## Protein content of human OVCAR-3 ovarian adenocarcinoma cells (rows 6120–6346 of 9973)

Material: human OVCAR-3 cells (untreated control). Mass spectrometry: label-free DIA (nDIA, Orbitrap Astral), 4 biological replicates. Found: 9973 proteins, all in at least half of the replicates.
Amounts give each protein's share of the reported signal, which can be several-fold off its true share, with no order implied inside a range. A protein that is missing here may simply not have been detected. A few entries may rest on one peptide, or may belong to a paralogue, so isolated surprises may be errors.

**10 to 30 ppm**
{"gene": "ABCB10", "name": "ATP-binding cassette sub-family B member 10, mitochondrial"}
{"gene": "ACOX3", "name": "Peroxisomal acyl-coenzyme A oxidase 3"}
{"gene": "ACSF3", "name": "Malonate--CoA ligase ACSF3, mitochondrial"}
{"gene": "ACTR8", "name": "Actin-related protein 8"}
{"gene": "ADPRH", "name": "ADP-ribosylhydrolase ARH1"}
{"gene": "AGAP1", "name": "Arf-GAP with GTPase, ANK repeat and PH domain-containing protein 1"}
{"gene": "AGAP3", "name": "Arf-GAP with GTPase, ANK repeat and PH domain-containing protein 3"}
{"gene": "AKAP10", "name": "A-kinase anchor protein 10, mitochondrial"}
{"gene": "AMMECR1", "name": "Nuclear protein AMMECR1"}
{"gene": "ANKRD13D", "name": "Ankyrin repeat domain-containing protein 13D"}
{"gene": "APEX2", "name": "DNA-(apurinic or apyrimidinic site) endonuclease 2"}
{"gene": "ARFRP1", "name": "ADP-ribosylation factor-related protein 1"}
{"gene": "ARHGAP26", "name": "Rho GTPase-activating protein 26"}
{"gene": "ARID5B", "name": "AT-rich interactive domain-containing protein 5B"}
{"gene": "ATG12", "name": "Ubiquitin-like protein ATG12"}
{"gene": "ATP11B", "name": "Phospholipid-transporting ATPase IF"}
{"gene": "ATP8B3", "name": "Phospholipid-transporting ATPase IK"}
{"gene": "BCORL1", "name": "BCL-6 corepressor-like protein 1"}
{"gene": "BECN1", "name": "Beclin-1"}
{"gene": "BLM", "name": "RecQ-like DNA helicase BLM"}
{"gene": "BTRC", "name": "F-box/WD repeat-containing protein 1A"}
{"gene": "C1GALT1C1", "name": "C1GALT1-specific chaperone 1"}
{"gene": "C1orf50", "name": "Uncharacterized protein C1orf50"}
{"gene": "CABLES1", "name": "CDK5 and ABL1 enzyme substrate 1"}
{"gene": "CASTOR1", "name": "Cytosolic arginine sensor for mTORC1 subunit 1"}
{"gene": "CCDC127", "name": "Coiled-coil domain-containing protein 127"}
{"gene": "CDC25C", "name": "M-phase inducer phosphatase 3"}
{"gene": "CDH4", "name": "Cadherin-4"}
{"gene": "CDK5RAP2", "name": "CDK5 regulatory subunit-associated protein 2"}
{"gene": "CENPE", "name": "Centromere-associated protein E"}
{"gene": "CENPH", "name": "Centromere protein H"}
{"gene": "CHDH", "name": "Choline dehydrogenase, mitochondrial"}
{"gene": "CHPF", "name": "Chondroitin sulfate synthase 2"}
{"gene": "CLCN7", "name": "H(+)/Cl(-) exchange transporter 7"}
{"gene": "CLGN", "name": "Calmegin"}
{"gene": "COMMD1", "name": "COMM domain-containing protein 1"}
{"gene": "COQ8B", "name": "Atypical kinase COQ8B, mitochondrial"}
{"gene": "CROT", "name": "Peroxisomal carnitine O-octanoyltransferase"}
{"gene": "DAPK3", "name": "Death-associated protein kinase 3"}
{"gene": "DCAF6", "name": "DDB1- and CUL4-associated factor 6"}
{"gene": "DCP1B", "name": "mRNA-decapping enzyme 1B"}
{"gene": "DEF6", "name": "Differentially expressed in FDCP 6 homolog"}
{"gene": "DENND2D", "name": "DENN domain-containing protein 2D"}
{"gene": "DMRTA2", "name": "Doublesex- and mab-3-related transcription factor A2"}
{"gene": "DMXL2", "name": "DmX-like protein 2"}
{"gene": "DNLZ", "name": "DNL-type zinc finger protein"}
{"gene": "DNMT3B", "name": "DNA (cytosine-5)-methyltransferase 3B"}
{"gene": "DPY19L1", "name": "Protein C-mannosyl-transferase DPY19L1"}
{"gene": "DPY19L3", "name": "Protein C-mannosyl-transferase DPY19L3"}
{"gene": "DTX3", "name": "Probable E3 ubiquitin-protein ligase DTX3"}
{"gene": "DUS1L", "name": "tRNA-dihydrouridine(16/17) synthase [NAD(P)(+)]-like"}
{"gene": "E2F5", "name": "Transcription factor E2F5"}
{"gene": "EAF1", "name": "ELL-associated factor 1"}
{"gene": "EIF5A2", "name": "Eukaryotic translation initiation factor 5A-2"}
{"gene": "ELL", "name": "RNA polymerase II elongation factor ELL"}
{"gene": "EPHA1", "name": "Ephrin type-A receptor 1"}
{"gene": "EPHB2", "name": "Ephrin type-B receptor 2"}
{"gene": "EPHB4", "name": "Ephrin type-B receptor 4"}
{"gene": "EPS8", "name": "Epidermal growth factor receptor kinase substrate 8"}
{"gene": "ERBB4", "name": "Receptor tyrosine-protein kinase erbB-4"}
{"gene": "ESPL1", "name": "Separin"}
{"gene": "ESS2", "name": "Splicing factor ESS-2 homolog"}
{"gene": "EXT2", "name": "Exostosin-2"}
{"gene": "FAM111B", "name": "Serine protease FAM111B"}
{"gene": "FAM8A1", "name": "Protein FAM8A1"}
{"gene": "FBXL15", "name": "F-box/LRR-repeat protein 15"}
{"gene": "FDX1", "name": "Adrenodoxin, mitochondrial"}
{"gene": "FGF18", "name": "Fibroblast growth factor 18"}
{"gene": "FGFR1OP2", "name": "FGFR1 oncogene partner 2"}
{"gene": "FHIP1B", "name": "FHF complex subunit HOOK-interacting protein 1B"}
{"gene": "FLCN", "name": "Folliculin"}
{"gene": "FNDC1", "name": "Fibronectin type III domain-containing protein 1"}
{"gene": "FRMD5", "name": "FERM domain-containing protein 5"}
{"gene": "GAS1", "name": "Growth arrest-specific protein 1"}
{"gene": "GBA2", "name": "Non-lysosomal glucosylceramidase"}
{"gene": "GGT1", "name": "Glutathione hydrolase 1 proenzyme"}
{"gene": "GIGYF1", "name": "GRB10-interacting GYF protein 1"}
{"gene": "GOLGA1", "name": "Golgin subfamily A member 1"}
{"gene": "GPRIN1", "name": "G protein-regulated inducer of neurite outgrowth 1"}
{"gene": "GSTM1", "name": "Glutathione S-transferase Mu 1"}
{"gene": "HPSE", "name": "Heparanase"}
{"gene": "HSCB", "name": "Iron-sulfur cluster co-chaperone protein HscB"}
{"gene": "HSPA12A", "name": "Heat shock 70 kDa protein 12A"}
{"gene": "IFT172", "name": "Intraflagellar transport protein 172 homolog"}
{"gene": "ING3", "name": "Inhibitor of growth protein 3"}
{"gene": "ITGA1", "name": "Integrin alpha-1"}
{"gene": "JAK2", "name": "Tyrosine-protein kinase JAK2"}
{"gene": "JMJD1C", "name": "Probable JmjC domain-containing histone demethylation protein 2C"}
{"gene": "JPH1", "name": "Junctophilin-1"}
{"gene": "KANK4", "name": "KN motif and ankyrin repeat domain-containing protein 4"}
{"gene": "KCTD1", "name": "BTB/POZ domain-containing protein KCTD1"}
{"gene": "KHDRBS3", "name": "KH domain-containing, RNA-binding, signal transduction-associated protein 3"}
{"gene": "KHNYN", "name": "Protein KHNYN"}
{"gene": "KIAA1671", "name": "Uncharacterized protein KIAA1671"}
{"gene": "KLHDC4", "name": "Kelch domain-containing protein 4"}
{"gene": "KLHL22", "name": "Kelch-like protein 22"}
{"gene": "LAMC2", "name": "Laminin subunit gamma-2"}
{"gene": "LGR4", "name": "Leucine-rich repeat-containing G-protein coupled receptor 4"}
{"gene": "LIMK2", "name": "LIM domain kinase 2"}
{"gene": "LMBR1", "name": "Limb region 1 protein homolog"}
{"gene": "LRCH1", "name": "Leucine-rich repeat and calponin homology domain-containing protein 1"}
{"gene": "LRIF1", "name": "Ligand-dependent nuclear receptor-interacting factor 1"}
{"gene": "LRR1", "name": "Leucine-rich repeat protein 1"}
{"gene": "MANBAL", "name": "Protein MANBAL"}
{"gene": "MAP2K7", "name": "Dual specificity mitogen-activated protein kinase kinase 7"}
{"gene": "MBD4", "name": "Methyl-CpG-binding domain protein 4"}
{"gene": "MCEE", "name": "Methylmalonyl-CoA epimerase, mitochondrial"}
{"gene": "MCRS1", "name": "Microspherule protein 1"}
{"gene": "MCUR1", "name": "Mitochondrial calcium uniporter regulator 1"}
{"gene": "MED19", "name": "Mediator of RNA polymerase II transcription subunit 19"}
{"gene": "METTL2A", "name": "tRNA N(3)-cytidine methyltransferase METTL2A"}
{"gene": "MIEF1", "name": "Mitochondrial dynamics protein MIEF1"}
{"gene": "MKRN2", "name": "E3 ubiquitin-protein ligase makorin-2"}
{"gene": "MMACHC", "name": "Cyanocobalamin reductase / alkylcobalamin dealkylase"}
{"gene": "MPP7", "name": "MAGUK p55 subfamily member 7"}
{"gene": "MRPL32", "name": "Large ribosomal subunit protein bL32m"}
{"gene": "MTFR1", "name": "Mitochondrial fission regulator 1"}
{"gene": "MTG2", "name": "Mitochondrial ribosome-associated GTPase 2"}
{"gene": "NBR1", "name": "Next to BRCA1 gene 1 protein"}
{"gene": "NCAPH2", "name": "Condensin-2 complex subunit H2"}
{"gene": "NCKAP5L", "name": "Nck-associated protein 5-like"}
{"gene": "NDST1", "name": "Bifunctional heparan sulfate N-deacetylase/N-sulfotransferase 1"}
{"gene": "NFX1", "name": "Transcriptional repressor NF-X1"}
{"gene": "NPEPL1", "name": "Probable aminopeptidase NPEPL1"}
{"gene": "NR2F6", "name": "Nuclear receptor subfamily 2 group F member 6"}
{"gene": "NSMCE4A", "name": "Non-structural maintenance of chromosomes element 4 homolog A"}
{"gene": "NSUN6", "name": "tRNA (cytosine(72)-C(5))-methyltransferase NSUN6"}
{"gene": "NTHL1", "name": "Endonuclease III-like protein 1"}
{"gene": "P3H3", "name": "Prolyl 3-hydroxylase 3"}
{"gene": "P4HTM", "name": "Transmembrane prolyl 4-hydroxylase"}
{"gene": "PAPOLG", "name": "Poly(A) polymerase gamma"}
{"gene": "PARL", "name": "Presenilin-associated rhomboid-like protein, mitochondrial"}
{"gene": "PCGF1", "name": "Polycomb group RING finger protein 1"}
{"gene": "PEG10", "name": "Retrotransposon-derived protein PEG10"}
{"gene": "PEX26", "name": "Peroxisome assembly protein 26"}
{"gene": "PHC2", "name": "Polyhomeotic-like protein 2"}
{"gene": "PICK1", "name": "PRKCA-binding protein"}
{"gene": "PIK3CA", "name": "Phosphatidylinositol 4,5-bisphosphate 3-kinase catalytic subunit alpha isoform"}
{"gene": "PIK3CB", "name": "Phosphatidylinositol 4,5-bisphosphate 3-kinase catalytic subunit beta isoform"}
{"gene": "PNISR", "name": "Arginine/serine-rich protein PNISR"}
{"gene": "PNKD", "name": "Probable thioesterase PNKD"}
{"gene": "PNMA1", "name": "Paraneoplastic antigen Ma1"}
{"gene": "PRAME", "name": "Melanoma antigen preferentially expressed in tumors"}
{"gene": "PRDM2", "name": "PR domain zinc finger protein 2"}
{"gene": "PRMT6", "name": "Protein arginine N-methyltransferase 6"}
{"gene": "PRND", "name": "Prion-like protein doppel"}
{"gene": "PTPN3", "name": "Tyrosine-protein phosphatase non-receptor type 3"}
{"gene": "PTPN9", "name": "Tyrosine-protein phosphatase non-receptor type 9"}
{"gene": "PWWP2A", "name": "PWWP domain-containing protein 2A"}
{"gene": "PXK", "name": "PX domain-containing protein kinase-like protein"}
{"gene": "RAB11FIP2", "name": "Rab11 family-interacting protein 2"}
{"gene": "RAB1C", "name": "Putative Ras-related protein Rab-1C"}
{"gene": "RAB3IP", "name": "Rab-3A-interacting protein"}
{"gene": "RAB5IF", "name": "GEL complex subunit OPTI"}
{"gene": "RAPGEF1", "name": "Rap guanine nucleotide exchange factor 1"}
{"gene": "RCCD1", "name": "RCC1 domain-containing protein 1"}
{"gene": "RECQL4", "name": "ATP-dependent DNA helicase Q4"}
{"gene": "RFX5", "name": "DNA-binding protein RFX5"}
{"gene": "RHBDF2", "name": "Inactive rhomboid protein 2"}
{"gene": "RHPN1", "name": "Rhophilin-1"}
{"gene": "RIC1", "name": "Guanine nucleotide exchange factor subunit RIC1"}
{"gene": "RMND5A", "name": "E3 ubiquitin-protein transferase RMND5A"}
{"gene": "RNF169", "name": "E3 ubiquitin-protein ligase RNF169"}
{"gene": "RPAP2", "name": "Putative RNA polymerase II subunit B1 CTD phosphatase RPAP2"}
{"gene": "RPUSD3", "name": "Mitochondrial mRNA pseudouridine synthase RPUSD3"}
{"gene": "RSBN1L", "name": "Lysine-specific demethylase RSBN1L"}
{"gene": "RUNX1", "name": "Runt-related transcription factor 1"}
{"gene": "SAMD9L", "name": "Sterile alpha motif domain-containing protein 9-like"}
{"gene": "SDR39U1", "name": "Epimerase family protein SDR39U1"}
{"gene": "SEC14L1", "name": "SEC14-like protein 1"}
{"gene": "SELENOK", "name": "Selenoprotein K"}
{"gene": "SIKE1", "name": "Suppressor of IKBKE 1"}
{"gene": "SKA2", "name": "Spindle and kinetochore-associated protein 2"}
{"gene": "SLC27A2", "name": "Long-chain fatty acid transport protein 2"}
{"gene": "SLC35E1", "name": "Solute carrier family 35 member E1"}
{"gene": "SLC7A6", "name": "Y+L amino acid transporter 2"}
{"gene": "SMAD4", "name": "Mothers against decapentaplegic homolog 4"}
{"gene": "SMDT1", "name": "Essential MCU regulator, mitochondrial"}
{"gene": "SMIM12", "name": "Small integral membrane protein 12"}
{"gene": "SMIM26", "name": "Small integral membrane protein 26"}
{"gene": "SNX7", "name": "Sorting nexin-7"}
{"gene": "SPRED1", "name": "Sprouty-related, EVH1 domain-containing protein 1"}
{"gene": "ST6GALNAC2", "name": "Alpha-N-acetylgalactosaminide alpha-2,6-sialyltransferase 2"}
{"gene": "STON2", "name": "Stonin-2"}
{"gene": "TAF7", "name": "Transcription initiation factor TFIID subunit 7"}
{"gene": "TAX1BP1", "name": "Tax1-binding protein 1"}
{"gene": "TBCEL", "name": "Tubulin-specific chaperone cofactor E-like protein"}
{"gene": "TBP", "name": "TATA-box-binding protein"}
{"gene": "TDG", "name": "G/T mismatch-specific thymine DNA glycosylase"}
{"gene": "TDP2", "name": "Tyrosyl-DNA phosphodiesterase 2"}
{"gene": "TDRKH", "name": "Tudor and KH domain-containing protein"}
{"gene": "TEP1", "name": "Telomerase protein component 1"}
{"gene": "TGFB1I1", "name": "Transforming growth factor beta-1-induced transcript 1 protein"}
{"gene": "TGFBRAP1", "name": "Transforming growth factor-beta receptor-associated protein 1"}
{"gene": "TGIF1", "name": "Homeobox protein TGIF1"}
{"gene": "THTPA", "name": "Thiamine-triphosphatase"}
{"gene": "TIMP2", "name": "Metalloproteinase inhibitor 2"}
{"gene": "TLCD1", "name": "TLC domain-containing protein 1"}
{"gene": "TMEM102", "name": "Transmembrane protein 102"}
{"gene": "TMPRSS4", "name": "Transmembrane protease serine 4"}
{"gene": "TOP3A", "name": "DNA topoisomerase 3-alpha"}
{"gene": "TOR4A", "name": "Torsin-4A"}
{"gene": "TRMU", "name": "Mitochondrial tRNA-specific 2-thiouridylase 1"}
{"gene": "TSC1", "name": "Hamartin"}
{"gene": "TTC21B", "name": "Tetratricopeptide repeat protein 21B"}
{"gene": "TTC39B", "name": "Tetratricopeptide repeat protein 39B"}
{"gene": "TXNIP", "name": "Thioredoxin-interacting protein"}
{"gene": "TXNRD3", "name": "Thioredoxin reductase 3"}
{"gene": "UBA7", "name": "Ubiquitin-like modifier-activating enzyme 7"}
{"gene": "ULBP3", "name": "UL16-binding protein 3"}
{"gene": "USP1", "name": "Ubiquitin carboxyl-terminal hydrolase 1"}
{"gene": "USP32", "name": "Ubiquitin carboxyl-terminal hydrolase 32"}
{"gene": "VARS2", "name": "Valine--tRNA ligase, mitochondrial"}
{"gene": "VAV3", "name": "Guanine nucleotide exchange factor VAV3"}
{"gene": "VLDLR", "name": "Very low-density lipoprotein receptor"}
{"gene": "WDR20", "name": "WD repeat-containing protein 20"}
{"gene": "WDR62", "name": "WD repeat-containing protein 62"}
{"gene": "WRAP53", "name": "Telomerase Cajal body protein 1"}
{"gene": "WT1", "name": "Wilms tumor protein"}
{"gene": "XYLT2", "name": "Xylosyltransferase 2"}
{"gene": "YOD1", "name": "Ubiquitin thioesterase OTU1"}
{"gene": "ZC2HC1A", "name": "Zinc finger C2HC domain-containing protein 1A"}
{"gene": "ZFYVE26", "name": "Zinc finger FYVE domain-containing protein 26"}
{"gene": "ZNF318", "name": "Zinc finger protein 318"}
{"gene": "ZNF385A", "name": "Zinc finger protein 385A"}
{"gene": "ZNF462", "name": "Zinc finger protein 462"}
{"gene": "ZNF592", "name": "Zinc finger protein 592"}